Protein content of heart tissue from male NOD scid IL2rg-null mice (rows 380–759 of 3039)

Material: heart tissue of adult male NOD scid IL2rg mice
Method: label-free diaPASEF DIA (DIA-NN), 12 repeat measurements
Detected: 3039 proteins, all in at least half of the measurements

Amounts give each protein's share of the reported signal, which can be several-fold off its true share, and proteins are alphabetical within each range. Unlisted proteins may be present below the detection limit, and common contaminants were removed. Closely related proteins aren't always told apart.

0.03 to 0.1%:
Ak2 Adenylate kinase 2, mitochondrial
Apoa4 Apolipoprotein A-IV
Arf3 ADP-ribosylation factor 3
Bag3 BAG family molecular chaperone regulator 3
Bphl Serine hydrolase BPHL
Canx Calnexin
Cbr4 3-oxoacyl-[acyl-carrier-protein] reductase
Cdc42 Cell division control protein 42 homolog
Cfl2 Cofilin-2
Ckb Creatine kinase B-type
Coq3 Ubiquinone biosynthesis O-methyltransferase, mitochondrial
Coq7 NADPH-dependent 3-demethoxyubiquinone 3-hydroxylase, mitochondrial
Ctsb Cathepsin B
Dbt Lipoamide acyltransferase component of branched-chain alpha-keto acid dehydrogenase complex, mitochondrial
Ddt D-dopachrome decarboxylase
Dnaja2 DnaJ homolog subfamily A member 2
Eef1d Elongation factor 1-delta
Eif4a1 Eukaryotic initiation factor 4A-I
Fah Fumarylacetoacetase
Fgb Fibrinogen beta chain
Fgg Fibrinogen gamma chain
Fhl1 Four and a half LIM domains protein 1
Gdi2 Rab GDP dissociation inhibitor beta
Glud1 Glutamate dehydrogenase 1, mitochondrial
Gnai2 Guanine nucleotide-binding protein G(i) subunit alpha-2
Gnb1 Guanine nucleotide-binding protein G(I)/G(S)/G(T) subunit beta-1
Grhpr Glyoxylate reductase/hydroxypyruvate reductase
Grpel1 GrpE protein homolog 1, mitochondrial
Hint2 Adenosine 5'-monophosphoramidase HINT2
Hsp90aa1 Heat shock protein HSP 90-alpha
Iars2 Isoleucine--tRNA ligase, mitochondrial
Mdp1 Magnesium-dependent phosphatase 1
Mpi Mannose-6-phosphate isomerase
mt-Co3 Cytochrome c oxidase subunit 3
Mug1 Murinoglobulin-1
Myl6 Myosin light polypeptide 6
Myom1 Myomesin-1
Nutf2 Nuclear transport factor 2
Pdia3 Protein disulfide-isomerase A3
Phpt1 14 kDa phosphohistidine phosphatase
Rhoa Transforming protein RhoA
Rpl19 Large ribosomal subunit protein eL19
Rps28 Small ribosomal subunit protein eS28
Rps8 Small ribosomal subunit protein eS8
Ryr2 Ryanodine receptor 2
Sdhd Succinate dehydrogenase [ubiquinone] cytochrome b small subunit, mitochondrial
Sdr39u1 Epimerase family protein SDR39U1
Serpinb6 Serpin B6
Slc2a4 Solute carrier family 2, facilitated glucose transporter member 4
Smyd1 Histone-lysine N-methyltransferase Smyd1
Sorbs2 Sorbin and SH3 domain-containing protein 2
Tgm2 Protein-glutamine gamma-glutamyltransferase 2
Ube2d3 Ubiquitin-conjugating enzyme E2 D3
Ywhab 14-3-3 protein beta/alpha

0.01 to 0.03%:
Abracl Costars family protein ABRACL
Acaa1a 3-ketoacyl-CoA thiolase A, peroxisomal
Acad8 Isobutyryl-CoA dehydrogenase, mitochondrial
Acad9 Complex I assembly factor ACAD9, mitochondrial
Acadsb Short/branched chain specific acyl-CoA dehydrogenase, mitochondrial
Acox1 Peroxisomal acyl-coenzyme A oxidase 1
Acp1 Low molecular weight phosphotyrosine protein phosphatase
Actr2 Actin-related protein 2
Adipoq Adiponectin
Adk Adenosine kinase
Adsl Adenylosuccinate lyase
Afg3l2 Mitochondrial inner membrane m-AAA protease component AFG3L2
Ahcy Adenosylhomocysteinase
Ak4 Adenylate kinase 4, mitochondrial
Akr1a1 Aldo-keto reductase family 1 member A1
Akr7a2 Aflatoxin B1 aldehyde reductase member 2
Alad Delta-aminolevulinic acid dehydratase
Ambp Protein AMBP
Anp32a Acidic leucine-rich nuclear phosphoprotein 32 family member A
Anxa3 Annexin A3
Apip Methylthioribulose-1-phosphate dehydratase
Apoc3 Apolipoprotein C-III
Apoe Apolipoprotein E
Apoh Beta-2-glycoprotein 1
Aqp1 Aquaporin-1
Arl6ip5 PRA1 family protein 3
Arl8a ADP-ribosylation factor-like protein 8A
Arpc4 Actin-related protein 2/3 complex subunit 4
Arpc5 Actin-related protein 2/3 complex subunit 5
Art3 Ecto-ADP-ribosyltransferase 3
Asph Aspartyl/asparaginyl beta-hydroxylase
Asrgl1 Isoaspartyl peptidase/L-asparaginase
Atad1 Outer mitochondrial transmembrane helix translocase
Atad3a ATPase family AAA domain-containing protein 3A
Atox1 Copper transport protein ATOX1
B2m Beta-2-microglobulin
Bckdha 2-oxoisovalerate dehydrogenase subunit alpha, mitochondrial
Bckdhb 2-oxoisovalerate dehydrogenase subunit beta, mitochondrial
Bcl2l13 Bcl-2-like protein 13
Blvrb Flavin reductase (NADPH)
Bola3 BolA-like protein 3
Bpgm Bisphosphoglycerate mutase
Calr Calreticulin
Camk2d Calcium/calmodulin-dependent protein kinase type II subunit delta
Cand2 Cullin-associated NEDD8-dissociated protein 2
Cap2 Adenylyl cyclase-associated protein 2
Capza2 F-actin-capping protein subunit alpha-2
Capzb F-actin-capping protein subunit beta
Cat Catalase
Cbr1 Carbonyl reductase [NADPH] 1
Cd81 CD81 antigen
Cdh2 Cadherin-2
Ces1d Carboxylesterase 1D
Clic4 Chloride intracellular channel protein 4
Clpp ATP-dependent Clp protease proteolytic subunit, mitochondrial
Cltc Clathrin heavy chain 1
Cmc1 COX assembly mitochondrial protein homolog
Cmpk1 UMP-CMP kinase
Coa3 Cytochrome c oxidase assembly factor 3 homolog, mitochondrial
Cops5 COP9 signalosome complex subunit 5
Coq5 2-methoxy-6-polyprenyl-1,4-benzoquinol methylase, mitochondrial
Coq6 Ubiquinone biosynthesis monooxygenase COQ6, mitochondrial
Coro1b Coronin-1B
Cox20 Cytochrome c oxidase assembly protein COX20, mitochondrial
Cox6a2 Cytochrome c oxidase subunit 6A2, mitochondrial
Cp Ceruloplasmin
Cr1l Complement component receptor 1-like protein
Crip1 Cysteine-rich protein 1
Csrp1 Cysteine and glycine-rich protein 1
Ctnna1 Catenin alpha-1
Cyb5r3 NADH-cytochrome b5 reductase 3
D2hgdh D-2-hydroxyglutarate dehydrogenase, mitochondrial
Dars1 Aspartate--tRNA ligase, cytoplasmic
Dmd Dystrophin
Dnaja3 DnaJ homolog subfamily A member 3, mitochondrial
Dnm1l Dynamin-1-like protein
Dpp3 Dipeptidyl peptidase 3
Dpysl2 Dihydropyrimidinase-related protein 2
Dpysl3 Dihydropyrimidinase-related protein 3
Dusp3 Dual specificity protein phosphatase 3
Dync1h1 Cytoplasmic dynein 1 heavy chain 1
Dynll2 Dynein light chain 2, cytoplasmic
Dynlrb1 Dynein light chain roadblock-type 1
Dysf Dysferlin
Echdc2 Enoyl-CoA hydratase domain-containing protein 2, mitochondrial
Echdc3 Enoyl-CoA hydratase domain-containing protein 3, mitochondrial
Eea1 Early endosome antigen 1
Eef1a1 Elongation factor 1-alpha 1
Eef1b Elongation factor 1-beta
Eef1g Elongation factor 1-gamma
Ehd1 EH domain-containing protein 1
Eif4a2 Eukaryotic initiation factor 4A-II
Eif5a Eukaryotic translation initiation factor 5A-1
Endog Endonuclease G, mitochondrial
Esd S-formylglutathione hydrolase
Ezr Ezrin
F10 Coagulation factor X
Fahd2a Oxaloacetate tautomerase Fahd2a, mitochondrial
Fam162a Protein FAM162A
Fam210a Protein FAM210A
Fdx1 Adrenodoxin, mitochondrial
Fech Ferrochelatase, mitochondrial
Fermt2 Fermitin family homolog 2
Fis1 Mitochondrial fission 1 protein
Fkbp3 Peptidyl-prolyl cis-trans isomerase FKBP3
Flna Filamin-A
Flnc Filamin-C
Ftl1 Ferritin light chain 1
Gc Vitamin D-binding protein
Gcdh Glutaryl-CoA dehydrogenase, mitochondrial
Gcsh Glycine cleavage system H protein, mitochondrial
Gdi1 Rab GDP dissociation inhibitor alpha
Gja1 Gap junction alpha-1 protein
Glod4 Glyoxalase domain-containing protein 4
Glrx Glutaredoxin-1
Glrx5 Glutaredoxin-related protein 5, mitochondrial
Gmpr GMP reductase 1
Gnb2 Guanine nucleotide-binding protein G(I)/G(S)/G(T) subunit beta-2
Gpd1 Glycerol-3-phosphate dehydrogenase [NAD(+)], cytoplasmic
Gpd1l Glycerol-3-phosphate dehydrogenase 1-like protein
Gpx1 Glutathione peroxidase 1
Gpx4 Phospholipid hydroperoxide glutathione peroxidase GPX4
Gyg1 Glycogenin-1
Gys1 Glycogen [starch] synthase, muscle
H1-4 Histone H1.4
Hnrnpa2b1 Heterogeneous nuclear ribonucleoproteins A2/B1
Hnrnpa3 Heterogeneous nuclear ribonucleoprotein A3
Hnrnpab Heterogeneous nuclear ribonucleoprotein A/B
Hnrnph1 Heterogeneous nuclear ribonucleoprotein H
Hnrnpk Heterogeneous nuclear ribonucleoprotein K
Hnrnpu Heterogeneous nuclear ribonucleoprotein U
Hsd17b4 Peroxisomal multifunctional enzyme type 2
Hspa4 Heat shock 70 kDa protein 4
Hspb7 Heat shock protein beta-7
Hspb8 Heat shock protein beta-8
Hspg2 Basement membrane-specific heparan sulfate proteoglycan core protein
Impa1 Inositol monophosphatase 1
Ipo5 Importin-5
Itgb1 Integrin beta-1
Jph2 Junctophilin-2
Jup Junction plakoglobin
Klhl41 Kelch-like protein 41
Kyat3 Kynurenine--oxoglutarate transaminase 3
Lamp1 Lysosome-associated membrane glycoprotein 1
Lap3 Cytosol aminopeptidase
Letm1 Mitochondrial proton/calcium exchanger protein
Lmcd1 LIM and cysteine-rich domains protein 1
Lpl Lipoprotein lipase
Lrpprc Leucine-rich PPR motif-containing protein, mitochondrial
Lzic Protein LZIC
Maob Amine oxidase [flavin-containing] B
Mccc1 Methylcrotonoyl-CoA carboxylase subunit alpha, mitochondrial
Mccc2 Methylcrotonoyl-CoA carboxylase beta chain, mitochondrial
Me3 NADP-dependent malic enzyme, mitochondrial
Mecr Enoyl-[acyl-carrier-protein] reductase, mitochondrial
Micos10 MICOS complex subunit Mic10
Micos13 MICOS complex subunit MIC13
Mix23 Protein MIX23
Mlycd Malonyl-CoA decarboxylase, mitochondrial
Mmut Methylmalonyl-CoA mutase, mitochondrial
Mrpl12 Large ribosomal subunit protein bL12m
Mrrf Ribosome-recycling factor, mitochondrial
Msra Mitochondrial peptide methionine sulfoxide reductase
Mt-Cyb Cytochrome b
Mtch1 Mitochondrial carrier homolog 1
Myl12b Myosin regulatory light chain 12B
Mylk3 Myosin light chain kinase 3
Naca Nascent polypeptide-associated complex subunit alpha, muscle-specific form
Nampt Nicotinamide phosphoribosyltransferase
Nap1l4 Nucleosome assembly protein 1-like 4
Naxe NAD(P)H-hydrate epimerase
Nceh1 Neutral cholesterol ester hydrolase 1
Ndufa3 NADH dehydrogenase [ubiquinone] 1 alpha subcomplex subunit 3
Ndufaf2 NADH dehydrogenase [ubiquinone] 1 alpha subcomplex assembly factor 2
Ndufaf3 NADH dehydrogenase [ubiquinone] 1 alpha subcomplex assembly factor 3
Ndufaf4 NADH dehydrogenase [ubiquinone] 1 alpha subcomplex assembly factor 4
Nfu1 NFU1 iron-sulfur cluster scaffold homolog, mitochondrial
Nit2 Omega-amidase NIT2
Nqo1 NAD(P)H dehydrogenase [quinone] 1
Nqo2 Ribosyldihydronicotinamide dehydrogenase [quinone]
Nt5c3a Cytosolic 5'-nucleotidase 3A
Oat Ornithine aminotransferase, mitochondrial
Obscn Obscurin
Ociad1 OCIA domain-containing protein 1
Ola1 Obg-like ATPase 1
Opa1 Dynamin-like GTPase OPA1, mitochondrial
Ophn1 Oligophrenin-1
Oplah 5-oxoprolinase
P4hb Protein disulfide-isomerase
Pacsin3 Protein kinase C and casein kinase II substrate protein 3
Pdia6 Protein disulfide-isomerase A6
Pdk1 [Pyruvate dehydrogenase (acetyl-transferring)] kinase isozyme 1, mitochondrial
Pdk2 [Pyruvate dehydrogenase (acetyl-transferring)] kinase isozyme 2, mitochondrial
Pdp1 [Pyruvate dehydrogenase [acetyl-transferring]]-phosphatase 1, mitochondrial
Pfkp ATP-dependent 6-phosphofructokinase, platelet type
Pgam1 Phosphoglycerate mutase 1
Pgls 6-phosphogluconolactonase
Pgm5 Phosphoglucomutase-like protein 5
Plg Plasminogen
Plin3 Perilipin-3
Plpbp Pyridoxal phosphate homeostasis protein
Popdc1 Popeye domain-containing protein 1
Ppa1 Inorganic pyrophosphatase
Ppa2 Inorganic pyrophosphatase 2, mitochondrial
Ppib Peptidyl-prolyl cis-trans isomerase B
Ppp1cb Serine/threonine-protein phosphatase PP1-beta catalytic subunit
Ppp2ca Serine/threonine-protein phosphatase 2A catalytic subunit alpha isoform
Prkaca cAMP-dependent protein kinase catalytic subunit alpha
Prkar1a cAMP-dependent protein kinase type I-alpha regulatory subunit
Prkar2a cAMP-dependent protein kinase type II-alpha regulatory subunit
Prxl2b Prostamide/prostaglandin F synthase
Psma1 Proteasome subunit alpha type-1
Psma5 Proteasome subunit alpha type-5
Psma6 Proteasome subunit alpha type-6
Psma7 Proteasome subunit alpha type-7
Psmb1 Proteasome subunit beta type-1
Psmb4 Proteasome subunit beta type-4
Psmb6 Proteasome subunit beta type-6
Psmc6 26S proteasome regulatory subunit 10B
Psmd2 26S proteasome non-ATPase regulatory subunit 2
Psme1 Proteasome activator complex subunit 1
Ptges2 Prostaglandin E synthase 2
Ptges3 Prostaglandin E synthase 3
Ptgr3 Prostaglandin reductase-3
Q8VE95 UPF0598 protein C8orf82 homolog
Qdpr Dihydropteridine reductase
Rab11b Ras-related protein Rab-11B
Rab1a Ras-related protein Rab-1A
Rab6a Ras-related protein Rab-6A
Rab7a Ras-related protein Rab-7a
Rac1 Ras-related C3 botulinum toxin substrate 1
Rack1 Small ribosomal subunit protein RACK1
Ran GTP-binding nuclear protein Ran
Rap1a Ras-related protein Rap-1A
Rmdn1 Regulator of microtubule dynamics protein 1
Rnh1 Ribonuclease inhibitor
Rpl11 Large ribosomal subunit protein uL5
Rpl12 Large ribosomal subunit protein uL11
Rpl13 Large ribosomal subunit protein eL13
Rpl14 Large ribosomal subunit protein eL14
Rpl15 Large ribosomal subunit protein eL15
Rpl18 Large ribosomal subunit protein eL18
Rpl22 Large ribosomal subunit protein eL22
Rpl23a Large ribosomal subunit protein uL23
Rpl27 Large ribosomal subunit protein eL27
Rpl35 Large ribosomal subunit protein uL29
Rpl4 Large ribosomal subunit protein uL4
Rpl5 Large ribosomal subunit protein uL18
Rpl6 Large ribosomal subunit protein eL6
Rpl7 Large ribosomal subunit protein uL30
Rpl7a Large ribosomal subunit protein eL8
Rpl8 Large ribosomal subunit protein uL2
Rplp0 Large ribosomal subunit protein uL10
Rplp2 Large ribosomal subunit protein P2
Rps11 Small ribosomal subunit protein uS17
Rps12 Small ribosomal subunit protein eS12
Rps13 Small ribosomal subunit protein uS15
Rps14 Small ribosomal subunit protein uS11
Rps15a Small ribosomal subunit protein uS8
Rps16 Small ribosomal subunit protein uS9
Rps18 Small ribosomal subunit protein uS13
Rps2 Small ribosomal subunit protein uS5
Rps20 Small ribosomal subunit protein uS10
Rps21 Small ribosomal subunit protein eS21
Rps25 Small ribosomal subunit protein eS25
Rps27 Small ribosomal subunit protein eS27
Rps3 Small ribosomal subunit protein uS3
Rps3a Small ribosomal subunit protein eS1
Rps4x Small ribosomal subunit protein eS4
Rps6 Small ribosomal subunit protein eS6
Rps9 Small ribosomal subunit protein uS4
Rpsa Small ribosomal subunit protein uS2
Rras2 Ras-related protein R-Ras2
Rtn2 Reticulon-2
Rtn4ip1 NAD(P)H oxidoreductase RTN4IP1, mitochondrial
S100a13 Protein S100-A13
S100a6 Protein S100-A6
Sar1b Small COPII coat GTPase SAR1B
Sccpdh Saccharopine dehydrogenase-like oxidoreductase
Sgca Alpha-sarcoglycan
Sgcd Delta-sarcoglycan
Sh3bgr SH3 domain-binding glutamic acid-rich protein
Sh3kbp1 SH3 domain-containing kinase-binding protein 1
Sirt5 NAD-dependent protein deacylase sirtuin-5, mitochondrial
Slc27a1 Long-chain fatty acid transport protein 1
Slc8a1 Sodium/calcium exchanger 1
Slmap Sarcolemmal membrane-associated protein
Sri Sorcin
Ssbp1 Single-stranded DNA-binding protein, mitochondrial
Sspn Sarcospan
St13 Hsc70-interacting protein
Stip1 Stress-induced-phosphoprotein 1
Sumo2 Small ubiquitin-related modifier 2
Sypl1 Synaptophysin-like protein 1
Taldo1 Transaldolase
Tango2 Transport and Golgi organization 2 homolog
Taok3 Serine/threonine-protein kinase TAO3
Timm10 Mitochondrial import inner membrane translocase subunit Tim10
Timm17b Mitochondrial import inner membrane translocase subunit Tim17-B
Timm44 Mitochondrial import inner membrane translocase subunit TIM44
Timm50 Mitochondrial import inner membrane translocase subunit TIM50
Timm8a1 Mitochondrial import inner membrane translocase subunit Tim8 A
Timm9 Mitochondrial import inner membrane translocase subunit Tim9
Tmem126a Transmembrane protein 126A
Tmem65 Transmembrane protein 65
Tomm22 Mitochondrial import receptor subunit TOM22 homolog
Tomm5 Mitochondrial import receptor subunit TOM5 homolog
Tomm6 Mitochondrial import receptor subunit TOM6 homolog
Tpm4 Tropomyosin alpha-4 chain
Trap1 Heat shock protein 75 kDa, mitochondrial
Tuba8 Tubulin alpha-8 chain
Tubb5 Tubulin beta-5 chain
Txlnb Beta-taxilin
Txnl1 Thioredoxin-like protein 1
Ube2l3 Ubiquitin-conjugating enzyme E2 L3
Ube2m NEDD8-conjugating enzyme Ubc12
Ube2v2 Ubiquitin-conjugating enzyme E2 variant 2
Uchl3 Ubiquitin carboxyl-terminal hydrolase isozyme L3
Ugp2 UTP--glucose-1-phosphate uridylyltransferase
Usp5 Ubiquitin carboxyl-terminal hydrolase 5
Vapb Vesicle-associated membrane protein-associated protein B
Vps29 Vacuolar protein sorting-associated protein 29
Vps35 Vacuolar protein sorting-associated protein 35
Vwa8 von Willebrand factor A domain-containing protein 8
Wdr1 WD repeat-containing protein 1
Ywhah 14-3-3 protein eta